sgpl1 sphinganine-1-phosphate aldolase, Danio rerio

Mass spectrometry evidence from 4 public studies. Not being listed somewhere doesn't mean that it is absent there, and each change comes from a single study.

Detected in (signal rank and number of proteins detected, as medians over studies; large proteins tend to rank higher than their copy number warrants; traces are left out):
• gastrointestinal tract [rank 630 of 1700 (1 study)]
• PAC2 cells [rank 1300 of 6400 (1 study)]
• ventricle [rank 2000 of 5000 (1 study)]
• larval trunk [rank 2500 of 5700 (1 study)]
• atrium [rank 3100 of 5300 (1 study)]